== Diaminohydroxyphosphoribosylamino-pyrimidine deaminase (rib2) in Schizosaccharomyces pombe ==

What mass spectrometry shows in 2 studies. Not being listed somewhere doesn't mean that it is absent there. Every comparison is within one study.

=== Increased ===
* phosphate-free medium for 4 h vs before starvation [Schizosaccharomyces pombe whole-cell lysates]: 1.4×
* phosphate-free medium for 8 h vs before starvation [Schizosaccharomyces pombe whole-cell lysates]: 1.3×
* phosphate starvation for 12 h vs phosphate-replete medium [culture medium of Schizosaccharomyces pombe cells grown in defined synthetic medium for 12 h]: 1.7× (n=3)